== TG 8:0_8:0_10:0 ==

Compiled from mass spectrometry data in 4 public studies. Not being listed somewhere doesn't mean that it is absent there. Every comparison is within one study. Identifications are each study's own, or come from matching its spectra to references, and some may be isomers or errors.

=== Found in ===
* superior frontal grey matter (Homo sapiens): 1 study
* superior frontal white matter (Homo sapiens): 1 study
* superior parietal grey matter (Homo sapiens): 1 study
* superior parietal white matter (Homo sapiens): 1 study
* MIA PaCa-2 cells (Homo sapiens): 1 study
* pons (Mus musculus): 1 study
* thalamus (Mus musculus): 1 study

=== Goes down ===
* bone marrow-derived macrophages from mice; LPS plus IFNγ vs untreated: 3.2x (n=4)